# Protein abundance in human HEK293 cells, wild-type and AIFM1 knockout, with and without ciprofloxacin (rows 1–329 of 5939)

Human embryonic kidney HEK293 cells, both wild-type and lines lacking the mitochondrial flavoprotein AIFM1, were treated with the fluoroquinolone antibiotic ciprofloxacin or left untreated, and their whole proteomes were measured by label-free mass spectrometry. AIFM1 supports the assembly of respiratory chain complexes I and IV. Fluoroquinolones act on bacterial DNA gyrase and topoisomerase IV but are suspected of harming human mitochondria. Here all of these conditions are pooled to show overall protein abundance in the cells.

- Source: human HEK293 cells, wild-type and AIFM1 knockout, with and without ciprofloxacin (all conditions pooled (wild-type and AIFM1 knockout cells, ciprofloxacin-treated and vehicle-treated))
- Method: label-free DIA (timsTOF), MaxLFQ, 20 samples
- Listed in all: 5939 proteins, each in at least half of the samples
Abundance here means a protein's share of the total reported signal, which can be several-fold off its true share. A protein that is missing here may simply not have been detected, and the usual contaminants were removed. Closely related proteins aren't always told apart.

symbol	protein id	protein	amount (%)
HSP90AB1	P08238	Heat shock protein HSP 90-beta	1.5
EEF1A1/EEF1A1P5	P68104	Elongation factor 1-alpha 1	1.4
TUBB	P07437	Tubulin beta chain	1.4
TUBA1C	Q9BQE3	Tubulin alpha-1C chain	1.3
ACTB/ACTG1	P60709	Actin, cytoplasmic 1	1
HSPA5	P11021	Endoplasmic reticulum chaperone BiP	1
TRAP1	Q12931	Heat shock protein 75 kDa, mitochondrial	0.83
EEF2	P13639	Elongation factor 2	0.8
HSPA8	P11142	Heat shock cognate 71 kDa protein	0.74
SLC25A6	P12236	ADP/ATP translocase 3	0.74
PKM	P14618	Pyruvate kinase PKM	0.64
HSP90AA1	P07900	Heat shock protein HSP 90-alpha	0.64
ENO1	P06733	Alpha-enolase	0.62
EIF4A1	P60842	Eukaryotic initiation factor 4A-I	0.61
PPIA	P62937	Peptidyl-prolyl cis-trans isomerase A	0.61
LDHB	P07195	L-lactate dehydrogenase B chain	0.58
RAN	P62826	GTP-binding nuclear protein Ran	0.58
PFN1	P07737	Profilin-1	0.49
TUBB4A	P04350	Tubulin beta-4A chain	0.47
HSPA1A/HSPA1B	P0DMV8	Heat shock 70 kDa protein 1A	0.38
GAPDH	P04406	Glyceraldehyde-3-phosphate dehydrogenase	0.38
PHGDH	O43175	D-3-phosphoglycerate dehydrogenase	0.38
ACTBL2	Q562R1	Beta-actin-like protein 2	0.36
HSPD1	P10809	60 kDa heat shock protein, mitochondrial	0.36
EEF1G	P26641	Elongation factor 1-gamma	0.33
RPL27A	P46776	Large ribosomal subunit protein uL15	0.33
RPS3	P23396	Small ribosomal subunit protein uS3	0.32
RPL19	P84098	Large ribosomal subunit protein eL19	0.3
HSP90B1	P14625	Endoplasmin	0.3
TCP1	P17987	T-complex protein 1 subunit alpha	0.29
RPS8	P62241	Small ribosomal subunit protein eS8	0.29
RACK1	P63244	Small ribosomal subunit protein RACK1	0.29
ATP5F1A	P25705	ATP synthase F(1) complex subunit alpha, mitochondrial	0.29
RAB1A	P62820	Ras-related protein Rab-1A	0.28
LDHA	P00338	L-lactate dehydrogenase A chain	0.27
ANP32A	P39687	Acidic leucine-rich nuclear phosphoprotein 32 family member A	0.27
SRSF2	Q01130	Serine/arginine-rich splicing factor 2	0.27
SLC25A5	P05141	ADP/ATP translocase 2	0.26
HNRNPU	Q00839	Heterogeneous nuclear ribonucleoprotein U	0.26
PRDX1	Q06830	Peroxiredoxin-1	0.25
CKB	P12277	Creatine kinase B-type	0.24
SRSF6	Q13247	Serine/arginine-rich splicing factor 6	0.24
EZR	P15311	Ezrin	0.24
CALR	P27797	Calreticulin	0.23
EIF3A	Q14152	Eukaryotic translation initiation factor 3 subunit A	0.23
VCP	P55072	Transitional endoplasmic reticulum ATPase	0.23
SET	Q01105	Protein SET	0.23
HNRNPH1	P31943	Heterogeneous nuclear ribonucleoprotein H	0.22
MDH2	P40926	Malate dehydrogenase, mitochondrial	0.22
RBBP7	Q16576	Histone-binding protein RBBP7	0.22
IMPDH2	P12268	Inosine-5'-monophosphate dehydrogenase 2	0.22
EEF1A2	Q05639	Elongation factor 1-alpha 2	0.22
CCT6A	P40227	T-complex protein 1 subunit zeta	0.22
RPS2	P15880	Small ribosomal subunit protein uS5	0.21
CFL1	P23528	Cofilin-1	0.2
SRSF3	P84103	Serine/arginine-rich splicing factor 3	0.2
DDT	P30046	D-dopachrome decarboxylase	0.2
RPL4	P36578	Large ribosomal subunit protein uL4	0.19
PARP1	P09874	Poly [ADP-ribose] polymerase 1	0.19
RPL18	Q07020	Large ribosomal subunit protein eL18	0.19
RPL15	P61313	Large ribosomal subunit protein eL15	0.19
HNRNPK	P61978	Heterogeneous nuclear ribonucleoprotein K	0.18
NUCKS1	Q9H1E3	Nuclear ubiquitous casein and cyclin-dependent kinase substrate 1	0.18
RPS16	P62249	Small ribosomal subunit protein uS9	0.18
TPI1	P60174	Triosephosphate isomerase	0.18
PCNA	P12004	Proliferating cell nuclear antigen	0.18
U2AF1	Q01081	Splicing factor U2AF 35 kDa subunit	0.18
CA2	P00918	Carbonic anhydrase 2	0.18
IARS1	P41252	Isoleucine--tRNA ligase, cytoplasmic	0.18
UBA1	P22314	Ubiquitin-like modifier-activating enzyme 1	0.18
XRCC5	P13010	X-ray repair cross-complementing protein 5	0.17
AHCY	P23526	Adenosylhomocysteinase	0.17
TRIM28	Q13263	Transcription intermediary factor 1-beta	0.17
VDAC2	P45880	Non-selective voltage-gated ion channel VDAC2	0.17
ATP5F1B	P06576	ATP synthase F(1) complex subunit beta, mitochondrial	0.17
RPSA	P08865	Small ribosomal subunit protein uS2	0.17
DDX17	Q92841	Probable ATP-dependent RNA helicase DDX17	0.17
MDH1	P40925	Malate dehydrogenase, cytoplasmic	0.17
GCN1	Q92616	Stalled ribosome sensor GCN1	0.17
EPRS1	P07814	Bifunctional glutamate/proline--tRNA ligase	0.16
EIF3C	Q99613	Eukaryotic translation initiation factor 3 subunit C	0.16
RPS15A	P62244	Small ribosomal subunit protein uS8	0.16
HNRNPA1	P09651	Heterogeneous nuclear ribonucleoprotein A1	0.16
MIF	P14174	Macrophage migration inhibitory factor	0.16
ACTA1	P68133	Actin, alpha skeletal muscle	0.16
HNRNPA2B1	P22626	Heterogeneous nuclear ribonucleoproteins A2/B1	0.16
ARF1	P84077	ADP-ribosylation factor 1	0.16
NCL	P19338	Nucleolin	0.16
PEBP1	P30086	Phosphatidylethanolamine-binding protein 1	0.15
TKT	P29401	Transketolase	0.15
RPS18	P62269	Small ribosomal subunit protein uS13	0.15
NPM1	P06748	Nucleophosmin	0.15
PRMT1	Q99873	Protein arginine N-methyltransferase 1	0.15
SSBP1	Q04837	Single-stranded DNA-binding protein, mitochondrial	0.15
SLC25A3	Q00325	Solute carrier family 25 member 3	0.15
PPA1	Q15181	Inorganic pyrophosphatase	0.15
CLTC	Q00610	Clathrin heavy chain 1	0.15
MYH9	P35579	Myosin-9	0.15
SUB1	P53999	Activated RNA polymerase II transcriptional coactivator p15	0.15
ALDOA	P04075	Fructose-bisphosphate aldolase A	0.15
COPA	P53621	Coatomer subunit alpha	0.15
CANX	P27824	Calnexin	0.14
PCBP2	Q15366	Poly(rC)-binding protein 2	0.14
RPL7	P18124	Large ribosomal subunit protein uL30	0.14
PARK7	Q99497	Parkinson disease protein 7	0.14
SSRP1	Q08945	FACT complex subunit SSRP1	0.14
GANAB	Q14697	Neutral alpha-glucosidase AB	0.14
FASN	P49327	Fatty acid synthase	0.14
PDIA6	Q15084	Protein disulfide-isomerase A6	0.14
XRCC6	P12956	X-ray repair cross-complementing protein 6	0.13
NACA	E9PAV3	Nascent polypeptide-associated complex subunit alpha, muscle-specific form	0.13
SRM	P19623	Spermidine synthase	0.13
ASNS	P08243	Asparagine synthetase [glutamine-hydrolyzing]	0.13
PRKDC	P78527	DNA-dependent protein kinase catalytic subunit	0.13
RPS9	P46781	Small ribosomal subunit protein uS4	0.13
RPS25	P62851	Small ribosomal subunit protein eS25	0.13
RPL11	P62913	Large ribosomal subunit protein uL5	0.13
RPS6	P62753	Small ribosomal subunit protein eS6	0.13
TUBB6	Q9BUF5	Tubulin beta-6 chain	0.12
DDOST	P39656	Dolichyl-diphosphooligosaccharide--protein glycosyltransferase 48 kDa subunit	0.12
PRDX2	P32119	Peroxiredoxin-2	0.12
RPL24	P83731	Large ribosomal subunit protein eL24	0.12
ARHGDIA	P52565	Rho GDP-dissociation inhibitor 1	0.12
EEF1B2	P24534	Elongation factor 1-beta	0.12
RPS4X	P62701	Small ribosomal subunit protein eS4, X isoform	0.12
RPS24	P62847	Small ribosomal subunit protein eS24	0.12
CAD	P27708	Multifunctional protein CAD	0.12
MCM7	P33993	DNA replication licensing factor MCM7	0.12
SF3B3	Q15393	Splicing factor 3B subunit 3	0.12
HDAC2	Q92769	Histone deacetylase 2	0.12
PRDX6	P30041	Peroxiredoxin-6	0.12
ATP2A2	P16615	Sarcoplasmic/endoplasmic reticulum calcium ATPase 2	0.12
MYH10	P35580	Myosin-10	0.12
CCAR1	Q8IX12	Cell division cycle and apoptosis regulator protein 1	0.11
EEF1D	P29692	Elongation factor 1-delta	0.11
SRSF1	Q07955	Serine/arginine-rich splicing factor 1	0.11
TUFM	P49411	Elongation factor Tu, mitochondrial	0.11
RPL23	P62829	Large ribosomal subunit protein uL14	0.11
CCT4	P50991	T-complex protein 1 subunit delta	0.11
PSMB6	P28072	Proteasome subunit beta type-6	0.11
GSTP1	P09211	Glutathione S-transferase P	0.11
CCT8	P50990	T-complex protein 1 subunit theta	0.11
SNRNP70	P08621	U1 small nuclear ribonucleoprotein 70 kDa	0.11
TARS1	P26639	Threonine--tRNA ligase 1, cytoplasmic	0.11
EIF3D	O15371	Eukaryotic translation initiation factor 3 subunit D	0.11
DDX39B	Q13838	Spliceosome RNA helicase DDX39B	0.11
VDAC1	P21796	Non-selective voltage-gated ion channel VDAC1	0.11
NUTF2	P61970	Nuclear transport factor 2	0.11
HSPA9	P38646	Stress-70 protein, mitochondrial	0.11
ATIC	P31939	Bifunctional purine biosynthesis protein ATIC	0.11
RPS27A	P62979	Ubiquitin-ribosomal protein eS31 fusion protein	0.11
TUBB2A	Q13885	Tubulin beta-2A chain	0.11
LBR	Q14739	Delta(14)-sterol reductase LBR	0.11
RPN1	P04843	Dolichyl-diphosphooligosaccharide--protein glycosyltransferase subunit 1	0.11
ATP1A1	P05023	Sodium/potassium-transporting ATPase subunit alpha-1	0.11
DARS1	P14868	Aspartate--tRNA ligase, cytoplasmic	0.1
STOML2	Q9UJZ1	Stomatin-like protein 2, mitochondrial	0.1
MCM6	Q14566	DNA replication licensing factor MCM6	0.1
RPS14	P62263	Small ribosomal subunit protein uS11	0.1
BSG	P35613	Basigin	0.1
AHSA1	O95433	Activator of 90 kDa heat shock protein ATPase homolog 1	0.1
EML5	Q05BV3	Echinoderm microtubule-associated protein-like 5	0.1
MCM3	P25205	DNA replication licensing factor MCM3	0.1
PAICS	P22234	Bifunctional phosphoribosylaminoimidazole carboxylase/phosphoribosylaminoimidazole succinocarboxamide synthetase	0.1
CROCC	Q5TZA2	Rootletin	0.1
DHX15	O43143	ATP-dependent RNA helicase DHX15	0.1
MCM5	P33992	DNA replication licensing factor MCM5	0.099
HNRNPM	P52272	Heterogeneous nuclear ribonucleoprotein M	0.096
HMGB1	P09429	High mobility group protein B1	0.095
RUVBL1	Q9Y265	RuvB-like 1	0.095
RPL6	Q02878	Large ribosomal subunit protein eL6	0.095
PHB1	P35232	Prohibitin 1	0.094
UBE2V2	Q15819	Ubiquitin-conjugating enzyme E2 variant 2	0.093
GDI2	P50395	Rab GDP dissociation inhibitor beta	0.092
APRT	P07741	Adenine phosphoribosyltransferase	0.092
GART	P22102	Trifunctional purine biosynthetic protein adenosine-3	0.091
UBE2V1	Q13404	Ubiquitin-conjugating enzyme E2 variant 1	0.091
SRSF7	Q16629	Serine/arginine-rich splicing factor 7	0.091
PDIA3	P30101	Protein disulfide-isomerase A3	0.091
PPP2CA	P67775	Serine/threonine-protein phosphatase 2A catalytic subunit alpha isoform	0.09
EIF4B	P23588	Eukaryotic translation initiation factor 4B	0.088
PCBP1	Q15365	Poly(rC)-binding protein 1	0.088
SUPT16H	Q9Y5B9	FACT complex subunit SPT16	0.088
RPL13A	P40429	Large ribosomal subunit protein uL13	0.087
ST13	P50502	Hsc70-interacting protein	0.087
ENAH	Q8N8S7	Protein enabled homolog	0.087
RAB5C	P51148	Ras-related protein Rab-5C	0.087
ANP32B	Q92688	Acidic leucine-rich nuclear phosphoprotein 32 family member B	0.086
SFPQ	P23246	Splicing factor, proline- and glutamine-rich	0.086
NAP1L1	P55209	Nucleosome assembly protein 1-like 1	0.086
RHOA	P61586	Transforming protein RhoA	0.086
RPL22	P35268	Large ribosomal subunit protein eL22	0.086
RPL14	P50914	Large ribosomal subunit protein eL14	0.086
CYB5R3	P00387	NADH-cytochrome b5 reductase 3	0.086
FKBP1A	P62942	Peptidyl-prolyl cis-trans isomerase FKBP1A	0.085
CLNS1A	P54105	Methylosome subunit pICln	0.085
RPS26	P62854	Small ribosomal subunit protein eS26	0.085
RAB11B	Q15907	Ras-related protein Rab-11B	0.085
EIF4A3	P38919	Eukaryotic initiation factor 4A-III	0.085
PRDX3	P30048	Thioredoxin-dependent peroxide reductase, mitochondrial	0.085
AKR1B1	P15121	Aldo-keto reductase family 1 member B1	0.085
MCM2	P49736	DNA replication licensing factor MCM2	0.085
PSAT1	Q9Y617	Phosphoserine aminotransferase	0.084
PSMA5	P28066	Proteasome subunit alpha type-5	0.084
MTHFD1	P11586	C-1-tetrahydrofolate synthase, cytoplasmic	0.084
ATAD3A	Q9NVI7	ATPase family AAA domain-containing protein 3A	0.083
EPB41L2	O43491	Band 4.1-like protein 2	0.083
ALDH18A1	P54886	Delta-1-pyrroline-5-carboxylate synthase	0.082
SND1	Q7KZF4	Staphylococcal nuclease domain-containing protein 1	0.082
ACAT1	P24752	Acetyl-CoA acetyltransferase, mitochondrial	0.082
DYNC1H1	Q14204	Cytoplasmic dynein 1 heavy chain 1	0.082
NARS1	O43776	Asparagine--tRNA ligase, cytoplasmic	0.081
LUC7L2	Q9Y383	Putative RNA-binding protein Luc7-like 2	0.081
VPS26A	O75436	Vacuolar protein sorting-associated protein 26A	0.081
PYGL	P06737	Glycogen phosphorylase, liver form	0.081
PPIB	P23284	Peptidyl-prolyl cis-trans isomerase B	0.081
RAP1A	P62834	Ras-related protein Rap-1A	0.08
CAPZA1	P52907	F-actin-capping protein subunit alpha-1	0.08
RAB10	P61026	Ras-related protein Rab-10	0.08
ACLY	P53396	ATP-citrate synthase	0.08
RBM39	Q14498	RNA-binding protein 39	0.079
ABCD3	P28288	ATP-binding cassette sub-family D member 3	0.079
CCT5	P48643	T-complex protein 1 subunit epsilon	0.079
PRPF19	Q9UMS4	Pre-mRNA-processing factor 19	0.079
CHORDC1	Q9UHD1	Cysteine and histidine-rich domain-containing protein 1	0.079
PHB2	Q99623	Prohibitin-2	0.079
YARS1	P54577	Tyrosine--tRNA ligase, cytoplasmic	0.079
TCOF1	Q13428	Treacle protein	0.078
IPO4	Q8TEX9	Importin-4	0.078
PSMB7	Q99436	Proteasome subunit beta type-7	0.078
PA2G4	Q9UQ80	Proliferation-associated protein 2G4	0.078
NANS	Q9NR45	N-acetylneuraminate-9-phosphate synthase	0.078
RPLP0	P05388	Large ribosomal subunit protein uL10	0.078
RUVBL2	Q9Y230	RuvB-like 2	0.078
RPL5	P46777	Large ribosomal subunit protein uL18	0.078
CPSF6	Q16630	Cleavage and polyadenylation specificity factor subunit 6	0.077
TMED10	P49755	Transmembrane emp24 domain-containing protein 10	0.077
KARS1	Q15046	Lysine--tRNA ligase	0.076
SARS1	P49591	Serine--tRNA ligase, cytoplasmic	0.076
DHX9	Q08211	ATP-dependent RNA helicase A	0.075
RPL3	P39023	Large ribosomal subunit protein uL3	0.075
PRDX4	Q13162	Peroxiredoxin-4	0.075
MSN	P26038	Moesin	0.074
CAP1	Q01518	Adenylyl cyclase-associated protein 1	0.074
COPB2	P35606	Coatomer subunit beta'	0.073
DDX3X	O00571	ATP-dependent RNA helicase DDX3X	0.073
MCM4	P33991	DNA replication licensing factor MCM4	0.072
ATP5F1C	P36542	ATP synthase F(1) complex subunit gamma, mitochondrial	0.072
GMPS	P49915	GMP synthase [glutamine-hydrolyzing]	0.071
SRRT	Q9BXP5	Serrate RNA effector molecule homolog	0.071
HSPE1	P61604	10 kDa heat shock protein, mitochondrial	0.071
PSMB4	P28070	Proteasome subunit beta type-4	0.071
ATP5MF	P56134	ATP synthase F(0) complex subunit f, mitochondrial	0.071
RARS1	P54136	Arginine--tRNA ligase, cytoplasmic	0.071
TARDBP	Q13148	TAR DNA-binding protein 43	0.071
RPL27	P61353	Large ribosomal subunit protein eL27	0.07
MAT2A	P31153	S-adenosylmethionine synthase isoform type-2	0.07
KIF5B	P33176	Kinesin-1 heavy chain	0.07
RPS7	P62081	Small ribosomal subunit protein eS7	0.07
PTBP1	P26599	Polypyrimidine tract-binding protein 1	0.07
BOLA2	Q9H3K6	BolA-like protein 2	0.07
EIF5B	O60841	Eukaryotic translation initiation factor 5B	0.069
CCT3	P49368	T-complex protein 1 subunit gamma	0.069
SLC16A1	P53985	Monocarboxylate transporter 1	0.069
MAGOH/MAGOHB	P61326	Protein mago nashi homolog	0.069
GLO1	Q04760	Lactoylglutathione lyase	0.069
TMED9	Q9BVK6	Transmembrane emp24 domain-containing protein 9	0.068
RPL31	P62899	Large ribosomal subunit protein eL31	0.068
RPS23	P62266	Small ribosomal subunit protein uS12	0.068
CCT7	Q99832	T-complex protein 1 subunit eta	0.067
GARS1	P41250	Glycine--tRNA ligase	0.067
SYNCRIP	O60506	Heterogeneous nuclear ribonucleoprotein Q	0.067
ARCN1	P48444	Coatomer subunit delta	0.066
EIF6	P56537	Eukaryotic translation initiation factor 6	0.066
RPN2	P04844	Dolichyl-diphosphooligosaccharide--protein glycosyltransferase subunit 2	0.065
PFKL	P17858	ATP-dependent 6-phosphofructokinase, liver type	0.065
ATP5F1D	P30049	ATP synthase F(1) complex subunit delta, mitochondrial	0.065
FKBP4	Q02790	Peptidyl-prolyl cis-trans isomerase FKBP4	0.065
TLN1	Q9Y490	Talin-1	0.065
VDAC3	Q9Y277	Non-selective voltage-gated ion channel VDAC3	0.065
RAB7A	P51149	Ras-related protein Rab-7a	0.065
PABPC1	P11940	Polyadenylate-binding protein 1	0.064
DDX5	P17844	Probable ATP-dependent RNA helicase DDX5	0.064
PDCD6IP	Q8WUM4	Programmed cell death 6-interacting protein	0.064
SF3B2	Q13435	Splicing factor 3B subunit 2	0.064
SMC1A	Q14683	Structural maintenance of chromosomes protein 1A	0.064
DDX6	P26196	Probable ATP-dependent RNA helicase DDX6	0.064
TPM4	P67936	Tropomyosin alpha-4 chain	0.064
DNAJB1	P25685	DnaJ homolog subfamily B member 1	0.063
HNRNPF	P52597	Heterogeneous nuclear ribonucleoprotein F	0.063
PGK1	P00558	Phosphoglycerate kinase 1	0.063
PQBP1	O60828	Polyglutamine-binding protein 1	0.063
CSDE1	O75534	Cold shock domain-containing protein E1	0.063
IRS4	O14654	Insulin receptor substrate 4	0.062
STRAP	Q9Y3F4	Serine-threonine kinase receptor-associated protein	0.062
ATP5MG	O75964	ATP synthase F(0) complex subunit g, mitochondrial	0.062
SSR4	P51571	Translocon-associated protein subunit delta	0.062
TBCB	Q99426	Tubulin-folding cofactor B	0.062
SOD1	P00441	Superoxide dismutase [Cu-Zn]	0.062
EIF3B	P55884	Eukaryotic translation initiation factor 3 subunit B	0.061
MAD2L1	Q13257	Mitotic spindle assembly checkpoint protein MAD2A	0.061
COPB1	P53618	Coatomer subunit beta	0.061
WDR77	Q9BQA1	Methylosome protein WDR77	0.061
CDK1	P06493	Cyclin-dependent kinase 1	0.061
SNRPD1	P62314	Small nuclear ribonucleoprotein Sm D1	0.061
TXN	P10599	Thioredoxin	0.061
SNRNP200	O75643	U5 small nuclear ribonucleoprotein 200 kDa helicase	0.061
TIAL1	Q01085	Nucleolysin TIAR	0.061
ESD	P10768	S-formylglutathione hydrolase	0.06
YWHAB	P31946	14-3-3 protein beta/alpha	0.06
RPL18A	Q02543	Large ribosomal subunit protein eL20	0.06
MT-CO2	P00403	Cytochrome c oxidase subunit 2	0.06
STT3A	P46977	Dolichyl-diphosphooligosaccharide--protein glycosyltransferase subunit STT3A	0.06
RPS3A	P61247	Small ribosomal subunit protein eS1	0.06
SAR1A	Q9NR31	Small COPII coat GTPase SAR1A	0.059
CBS	P35520	Cystathionine beta-synthase	0.059
PDHB	P11177	Pyruvate dehydrogenase E1 component subunit beta, mitochondrial	0.059
ADSS2	P30520	Adenylosuccinate synthetase isozyme 2	0.059
EMD	P50402	Emerin	0.058
GNB1	P62873	Guanine nucleotide-binding protein G(I)/G(S)/G(T) subunit beta-1	0.058
UCHL1	P09936	Ubiquitin carboxyl-terminal hydrolase isozyme L1	0.058
PSMA6	P60900	Proteasome subunit alpha type-6	0.058
EFTUD2	Q15029	116 kDa U5 small nuclear ribonucleoprotein component	0.058
CLIC1	O00299	Chloride intracellular channel protein 1	0.058
SLC25A13	Q9UJS0	Electrogenic aspartate/glutamate antiporter SLC25A13, mitochondrial	0.058
HSD17B4	P51659	Peroxisomal multifunctional enzyme type 2	0.058
COPG2	Q9UBF2	Coatomer subunit gamma-2	0.058
KPNB1	Q14974	Importin subunit beta-1	0.057
HNRNPD	Q14103	Heterogeneous nuclear ribonucleoprotein D0	0.057

The most abundant proteins are the usual core of a cultured cell: the chaperones HSP90AB1, HSPA8 and HSPA5, translation elongation factors, tubulins, actin and glycolytic enzymes such as PKM, ENO1 and GAPDH. Mitochondrial proteins also rank high, including TRAP1, the ADP/ATP translocases and ATP5F1A. Values are each protein's share of the total measured protein intensity, not absolute amounts. Because knockout and drug-treated cells are combined, this ranking is an average over all conditions rather than any single state.